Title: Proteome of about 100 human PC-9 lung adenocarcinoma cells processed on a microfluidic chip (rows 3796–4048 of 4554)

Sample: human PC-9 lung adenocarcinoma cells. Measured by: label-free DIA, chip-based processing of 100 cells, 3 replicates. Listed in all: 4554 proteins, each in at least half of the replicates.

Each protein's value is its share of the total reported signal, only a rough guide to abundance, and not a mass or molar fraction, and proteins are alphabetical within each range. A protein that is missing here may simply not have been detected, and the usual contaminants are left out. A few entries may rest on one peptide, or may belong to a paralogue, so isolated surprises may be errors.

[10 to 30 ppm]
Actin-binding LIM protein 1 (ABLIM1) [O14639]; Short/branched chain specific acyl-CoA dehydrogenase, mitochondrial (ACADSB) [P45954]; Acyl-CoA-binding domain-containing protein 5 (ACBD5) [Q5T8D3]; Peroxisomal acyl-coenzyme A oxidase 1 (ACOX1) [Q15067]; Lysosomal acid phosphatase (ACP2) [P11117]; Acetyl-coenzyme A synthetase 2-like, mitochondrial (ACSS1) [Q9NUB1]; Actin maturation protease (ACTMAP) [Q5BKX5]; Adhesion G protein-coupled receptor E5 (ADGRE5) [P48960]; 2-aminoethanethiol dioxygenase (ADO) [Q96SZ5]; Anterior gradient protein 2 homolog (AGR2) [O95994]; A-kinase anchor protein 9 (AKAP9) [Q99996]; RAC-beta serine/threonine-protein kinase (AKT2) [P31751]; Chitobiosyldiphosphodolichol beta-mannosyltransferase (ALG1) [Q9BT22]; Anaphase-promoting complex subunit 1 (ANAPC1) [Q9H1A4]; Ankyrin repeat and MYND domain-containing protein 2 (ANKMY2) [Q8IV38]; Ankyrin repeat domain-containing protein 17 (ANKRD17) [O75179]; MICOS complex subunit MIC27 (APOOL) [Q6UXV4]; Rho GTPase-activating protein 35 (ARHGAP35) [Q9NRY4]; AT-rich interactive domain-containing protein 1A (ARID1A) [O14497]; ADP-ribosylation factor-like protein 4C (ARL4C) [P56559]; Armadillo repeat-containing protein 8 (ARMC8) [Q8IUR7]; Probable bifunctional dTTP/UTP pyrophosphatase/methyltransferase protein (ASMTL) [O95671]; Autophagy-related protein 13 (ATG13) [O75143]; Aurora kinase A (AURKA) [O14965]; 2-oxoisovalerate dehydrogenase subunit alpha, mitochondrial (BCKDHA) [P12694]; Branched-chain alpha-ketoacid dehydrogenase kinase (BCKDK) [O14874]; Biorientation of chromosomes in cell division protein 1-like 1 (BOD1L1) [Q8NFC6]; Lys-63-specific deubiquitinase BRCC36 (BRCC3) [P46736].
Uncharacterized protein C1orf198 (C1orf198) [Q9H425]; Soluble calcium-activated nucleotidase 1 (CANT1) [Q8WVQ1]; Calpain-7 (CAPN7) [Q9Y6W3]; Thyroid transcription factor 1-associated protein 26 (CCDC59) [Q9P031]; Coiled-coil domain-containing protein 93 (CCDC93) [Q567U6]; Cyclin-K (CCNK) [O75909]; Vacuolar fusion protein CCZ1 homolog B (CCZ1B/CCZ1) [P86790]; Pre-mRNA-processing factor 17 (CDC40) [O60508]; Sororin (CDCA5) [Q96FF9]; Borealin (CDCA8) [Q53HL2]; CDK5 regulatory subunit-associated protein 2 (CDK5RAP2) [Q96SN8]; Centromere protein H (CENPH) [Q9H3R5]; Centromere protein S (CENPS) [Q8N2Z9]; Cilia- and flagella-associated protein 410 (CFAP410) [O43822]; Cofilin-2 (CFL2) [Q9Y281]; Chromodomain-helicase-DNA-binding protein 8 (CHD8) [Q9HCK8]; Charged multivesicular body protein 6 (CHMP6) [Q96FZ7]; Creatine kinase B-type (CKB) [P12277]; CLIP-associating protein 2 (CLASP2) [O75122]; Conserved oligomeric Golgi complex subunit 4 (COG4) [Q9H9E3]; Conserved oligomeric Golgi complex subunit 7 (COG7) [P83436]; Atypical kinase COQ8B, mitochondrial (COQ8B) [Q96D53]; Coronin-7 (CORO7) [P57737]; CREB-binding protein (CREBBP) [Q92793]; Cytokine receptor-like factor 3 (CRLF3) [Q8IUI8]; RNA polymerase-associated protein CTR9 homolog (CTR9) [Q6PD62]; Cullin-2 (CUL2) [Q13617]; Protein CUSTOS (CUSTOS) [Q96C57].
Discoidin, CUB and LCCL domain-containing protein 2 (DCBLD2) [Q96PD2]; Probable ATP-dependent RNA helicase DDX20 (DDX20) [Q9UHI6]; ATP-dependent RNA helicase DDX24 (DDX24) [Q9GZR7]; Probable ATP-dependent RNA helicase DDX52 (DDX52) [Q9Y2R4]; Probable ATP-dependent RNA helicase DDX59 (DDX59) [Q5T1V6]; DNA fragmentation factor subunit alpha (DFFA) [O00273]; ATP-dependent RNA helicase DHX8 (DHX8) [Q14562]; DnaJ homolog subfamily C member 21 (DNAJC21) [Q5F1R6]; Dynamin-binding protein (DNMBP) [Q6XZF7]; Dystonin (DST) [Q03001]; Endothelin-converting enzyme 1 (ECE1) [P42892]; Protein EFR3 homolog A (EFR3A) [Q14156]; Etoposide-induced protein 2.4 homolog (EI24) [O14681]; Endonuclease domain-containing 1 protein (ENDOD1) [O94919]; Erbin (ERBIN) [Q96RT1]; Histone-lysine N-methyltransferase EZH2 (EZH2) [Q15910]; Protein NOXP20 (FAM114A1) [Q8IWE2]; Protein FAM83D (FAM83D) [Q9H4H8]; Protein FAM91A1 (FAM91A1) [Q658Y4]; FAST kinase domain-containing protein 5, mitochondrial (FASTKD5) [Q7L8L6]; F-box only protein 4 (FBXO4) [Q9UKT5]; Formin-like protein 2 (FMNL2) [Q96PY5]; Protein furry homolog-like (FRYL) [O94915]; FXYD domain-containing ion transport regulator 3 (FXYD3) [Q14802]; Glutamine amidotransferase-like class 1 domain-containing protein 1 (GATD1) [Q8NB37]; Gem-associated protein 6 (GEMIN6) [Q8WXD5]; DNA replication complex GINS protein PSF1 (GINS1) [Q14691]; Glomulin (GLMN) [Q92990].
GMP reductase 2 (GMPR2) [Q9P2T1]; Bifunctional UDP-N-acetylglucosamine 2-epimerase/N-acetylmannosamine kinase (GNE) [Q9Y223]; Guanine nucleotide-binding protein G(I)/G(S)/G(O) subunit gamma-12 (GNG12) [Q9UBI6]; Golgin subfamily A member 7 (GOLGA7) [Q7Z5G4]; Glycerol-3-phosphate acyltransferase 3 (GPAT3) [Q53EU6]; G patch domain-containing protein 4 (GPATCH4) [Q5T3I0]; Glycerol-3-phosphate dehydrogenase 1-like protein (GPD1L) [Q8N335]; Glutathione peroxidase 2 (GPX2) [P18283]; General transcription factor IIF subunit 1 (GTF2F1) [P35269]; General transcription factor 3C polypeptide 1 (GTF3C1) [Q12789]; Putative GTP-binding protein 6 (GTPBP6) [O43824]; Histone H1.1 (H1-1) [Q02539]; GDH/6PGL endoplasmic bifunctional protein (H6PD) [O95479]; HAUS augmin-like complex subunit 6 (HAUS6) [Q7Z4H7]; E3 ubiquitin-protein ligase HECTD3 (HECTD3) [Q5T447]; Adenosine 5'-monophosphoramidase HINT2 (HINT2) [Q9BX68]; Huntingtin-interacting protein 1 (HIP1) [O00291]; Heterogeneous nuclear ribonucleoprotein L-like (HNRNPLL) [Q8WVV9]; BLOC-2 complex member HPS6 (HPS6) [Q86YV9]; Estradiol 17-beta-dehydrogenase 11 (HSD17B11) [Q8NBQ5]; (3R)-3-hydroxyacyl-CoA dehydrogenase (HSD17B8) [Q92506]; Interferon-induced transmembrane protein 3 (IFITM3) [Q01628]; Inositol polyphosphate-4-phosphatase type I A (INPP4A) [Q96PE3]; Integrator complex subunit 3 (INTS3) [Q68E01]; Integrator complex subunit 5 (INTS5) [Q6P9B9]; Isochorismatase domain-containing protein 2 (ISOC2) [Q96AB3]; Junctional cadherin 5-associated protein (JCAD) [Q9P266]; Kinesin-like protein KIF23 (KIF23) [Q02241].
GTPase KRas (KRAS) [P01116]; Neural cell adhesion molecule L1 (L1CAM) [P32004]; Galectin-related protein (LGALSL) [Q3ZCW2]; Leucine-rich glioma-inactivated protein 1 (LGI1) [O95970]; DNA ligase 3 (LIG3) [P49916]; Leucine-rich repeat and calponin homology domain-containing protein 1 (LRCH1) [Q9Y2L9]; Leucine-rich repeat and calponin homology domain-containing protein 4 (LRCH4) [O75427]; Leucine-rich repeat-containing protein 42 (LRRC42) [Q9Y546]; Dual specificity mitogen-activated protein kinase kinase 7 (MAP2K7) [O14733]; Mediator of RNA polymerase II transcription subunit 17 (MED17) [Q9NVC6]; Myocyte-specific enhancer factor 2D (MEF2D) [Q14814]; eEF1A lysine and N-terminal methyltransferase (METTL13) [Q8N6R0]; Glutathione S-transferase 3, mitochondrial (MGST3) [O14880]; Melanoma inhibitory activity protein 2 (MIA2/CTAGE1) [Q96PC5]; Calcium uptake protein 1, mitochondrial (MICU1) [Q9BPX6]; Mitotic deacetylase-associated SANT domain protein (MIDEAS) [Q6PJG2]; Molybdenum cofactor sulfurase (MOCOS) [Q96EN8]; Adenylyltransferase and sulfurtransferase MOCS3 (MOCS3) [O95396]; Mitochondrial pyruvate carrier 2 (MPC2) [O95563]; M-phase phosphoprotein 6 (MPHOSPH6) [Q99547]; Large ribosomal subunit protein bL27m (MRPL27) [Q9P0M9]; Transcription termination factor 4, mitochondrial (MTERF4) [Q7Z6M4]; Phosphatidylinositol-3,5-bisphosphate 3-phosphatase MTMR2 (MTMR2) [Q13614]; Phosphatidylinositol-3,5-bisphosphate 3-phosphatase MTMR6 (MTMR6) [Q9Y217]; NEDD4-binding protein 1 (N4BP1) [O75113]; Condensin-2 complex subunit D3 (NCAPD3) [P42695]; NADH dehydrogenase [ubiquinone] 1 alpha subcomplex subunit 7 (NDUFA7) [O95182]; NADH dehydrogenase [ubiquinone] iron-sulfur protein 7, mitochondrial (NDUFS7) [O75251].
Protein NipSnap homolog 3A (NIPSNAP3A) [Q9UFN0]; Nucleoside diphosphate kinase 6 (NME6) [O75414]; Nucleolar protein 9 (NOP9) [Q86U38]; 5'-nucleotidase domain-containing protein 3 (NT5DC3) [Q86UY8]; Tudor-interacting repair regulator protein (NUDT16L1) [Q9BRJ7]; Diphosphoinositol polyphosphate phosphohydrolase 2 (NUDT4) [Q9NZJ9]; Prolyl 3-hydroxylase OGFOD1 (OGFOD1) [Q8N543]; Origin recognition complex subunit 5 (ORC5) [O43913]; Proton-activated chloride channel (PACC1) [Q9H813]; Paladin (PALD1) [Q9ULE6]; Protein PALS1 (PALS1) [Q8N3R9]; InaD-like protein (PATJ) [Q8NI35]; PCI domain-containing protein 2 (PCID2) [Q5JVF3]; [Pyruvate dehydrogenase (acetyl-transferring)] kinase isozyme 1, mitochondrial (PDK1) [Q15118]; 6-phosphofructo-2-kinase/fructose-2,6-bisphosphatase 2 (PFKFB2) [O60825]; Phosphorylated adapter RNA export protein (PHAX) [Q9H814]; Polyhomeotic-like protein 3 (PHC3) [Q8NDX5]; PHD finger protein 14 (PHF14) [O94880]; Histone lysine demethylase PHF8 (PHF8) [Q9UPP1]; Pleckstrin homology-like domain family B member 1 (PHLDB1) [Q86UU1]; GPI-anchor transamidase component PIGT (PIGT) [Q969N2]; Phosphatidylinositol 3-kinase catalytic subunit type 3 (PIK3C3) [Q8NEB9]; Phospholipase D2 (PLD2) [O14939]; Plasminogen receptor (KT) (PLGRKT) [Q9HBL7]; Pleiotropic regulator 1 (PLRG1) [O43660]; Plexin-A1 (PLXNA1) [Q9UIW2]; Calcium-independent phospholipase A2-gamma (PNPLA8) [Q9NP80]; Protein O-glucosyltransferase 3 (POGLUT3) [Q7Z4H8].
DNA polymerase alpha catalytic subunit (POLA1) [P09884]; DNA-directed RNA polymerase II subunit RPB7 (POLR2G) [P62487]; DNA-directed RNA polymerase III subunit RPC4 (POLR3D) [P05423]; DNA-directed RNA polymerase III subunit RPC5 (POLR3E) [Q9NVU0]; Serine/threonine-protein phosphatase 5 (PPP5C) [P53041]; Peptidylprolyl isomerase domain and WD repeat-containing protein 1 (PPWD1) [Q96BP3]; Protein arginine N-methyltransferase 3 (PRMT3) [O60678]; Protein PRRC2B (PRRC2B) [Q5JSZ5]; Prostasin (PRSS8) [Q16651]; Pumilio homolog 1 (PUM1) [Q14671]; Poliovirus receptor (PVR) [P15151]; Pyrroline-5-carboxylate reductase 2 (PYCR2) [Q96C36]; Glutamyl-tRNA(Gln) amidotransferase subunit A, mitochondrial (QRSL1) [Q9H0R6]; Ras-related protein Rab-22A (RAB22A) [Q9UL26]; Ras-related protein Rab-35 (RAB35) [Q15286]; Retinoic acid-induced protein 1 (RAI1) [Q7Z5J4]; Ras-related protein Rap-1A (RAP1A) [P62834]; RNA-binding protein 47 (RBM47) [A0AV96]; All-trans-retinol 13,14-reductase (RETSAT) [Q6NUM9]; Ribosomal oxygenase 1 (RIOX1) [Q9H6W3]; Ribosomal oxygenase 2 (RIOX2) [Q8IUF8]; RNA-binding protein with serine-rich domain 1 (RNPS1) [Q15287]; Pseudouridylate synthase RPUSD2 (RPUSD2) [Q8IZ73]; Serine/Arginine-related protein 53 (RSRC1) [Q96IZ7]; Retinoic acid receptor RXR-alpha (RXRA) [P19793]; Retinoic acid receptor RXR-beta (RXRB) [P28702]; Sterile alpha motif domain-containing protein 1 (SAMD1) [Q6SPF0]; Plasminogen activator inhibitor 1 (SERPINE1) [P05121].
SH3 domain-containing protein 19 (SH3D19) [Q5HYK7]; Superkiller complex protein 3 (SKIC3) [Q6PGP7]; Solute carrier family 2, facilitated glucose transporter member 3 (SLC2A3/SLC2A14) [P11169]; Schlafen family member 5 (SLFN5) [Q08AF3]; Stromal membrane-associated protein 2 (SMAP2) [Q8WU79]; SWI/SNF-related matrix-associated actin-dependent regulator of chromatin subfamily A-like protein 1 (SMARCAL1) [Q9NZC9]; Structural maintenance of chromosomes protein 5 (SMC5) [Q8IY18]; Nonsense-mediated mRNA decay factor SMG8 (SMG8) [Q8ND04]; Smoothelin (SMTN) [P53814]; Sorting nexin-7 (SNX7) [Q9UNH6]; Kinetochore protein Spc25 (SPC25) [Q9HBM1]; Cytospin-A (SPECC1L) [Q69YQ0]; Microtubule nucleation factor SSNA1 (SSNA1) [O43805]; Syntaxin-4 (STX4) [Q12846]; Extracellular sulfatase Sulf-2 (SULF2) [Q8IWU5]; SUZ RNA-binding domain-containing (SZRD1) [Q7Z422]; Transforming acidic coiled-coil-containing protein 1 (TACC1) [O75410]; TATA-binding protein-associated factor 2N (TAF15) [Q92804]; Transcription initiation factor TFIID subunit 6 (TAF6) [P49848]; Serine/threonine-protein kinase TAO2 (TAOK2) [Q9UL54]; Tubulin-specific chaperone E (TBCE) [Q15813]; Transcriptional enhancer factor TEF-1 (TEAD1/TEAD4/TEAD2/…) [P28347]; Transcription factor AP-4 (TFAP4) [Q01664]; Transducin-like enhancer protein 3 (TLE3) [Q04726]; Complex I assembly factor TMEM126B, mitochondrial (TMEM126B) [Q8IUX1]; Transmembrane protein 245 (TMEM245) [Q9H330]; Non-receptor tyrosine-protein kinase TNK1 (TNK1) [Q13470]; Apoptosis-stimulating of p53 protein 2 (TP53BP2) [Q13625].
Quinone oxidoreductase PIG3 (TP53I3) [Q53FA7]; TRAF-type zinc finger domain-containing protein 1 (TRAFD1) [O14545]; Translocating chain-associated membrane protein 2 (TRAM2) [Q15035]; Activating signal cointegrator 1 (TRIP4) [Q15650]; Tetratricopeptide repeat protein 27 (TTC27) [Q6P3X3]; Transcription termination factor 2 (TTF2) [Q9UNY4]; Twisted gastrulation protein homolog 1 (TWSG1) [Q9GZX9]; Ubiquitin-associated protein 2 (UBAP2) [Q5T6F2]; Ubiquitin-conjugating enzyme E2 G1 (UBE2G1) [P62253]; Protein unc-119 homolog B (UNC119B) [A6NIH7]; Regulator of nonsense transcripts 2 (UPF2) [Q9HAU5]; Ubiquitin carboxyl-terminal hydrolase 11 (USP11) [P51784]; U3 small nucleolar RNA-associated protein 25 homolog (UTP25) [Q68CQ4]; Deubiquitinating protein VCPIP1 (VCPIP1) [Q96JH7]; Intermembrane lipid transfer protein VPS13C (VPS13C) [Q709C8]; Vacuolar protein-sorting-associated protein 36 (VPS36) [Q86VN1]; Syndetin (VPS50) [Q96JG6]; Vacuolar protein sorting-associated protein 52 homolog (VPS52) [Q8N1B4]; Serine/threonine-protein kinase VRK2 (VRK2) [Q86Y07]; Tryptophan--tRNA ligase, cytoplasmic (WARS1) [P23381]; WASH complex subunit 2A (WASHC2A/WASHC2C) [Q641Q2]; WASH complex subunit 4 (WASHC4) [Q2M389]; WD repeat-containing protein 75 (WDR75) [Q8IWA0]; Protein Wiz (WIZ) [O95785]; E3 ubiquitin-protein ligase XIAP (XIAP) [P98170]; DNA repair protein XRCC3 (XRCC3) [O43542]; Protein archease (ZBTB8OS) [Q8IWT0]; MYND-type zinc finger-containing chromatin reader ZMYND8 (ZMYND8) [Q9ULU4].
Zinc finger protein 512 (ZNF512) [Q96ME7].